# Cavia porcellus PPP2CB, Serine/threonine-protein phosphatase

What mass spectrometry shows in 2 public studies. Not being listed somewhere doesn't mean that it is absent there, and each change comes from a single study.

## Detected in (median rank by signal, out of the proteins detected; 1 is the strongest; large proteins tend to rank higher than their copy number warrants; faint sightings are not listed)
• choroid; #4100 of 6700 (1 study)
• retina; #4100 of 6600 (1 study)

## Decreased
• left ventricle free wall of guinea pig hearts | aortic constriction plus isoproterenol heart failure vs sham control | 1.4x (n=4)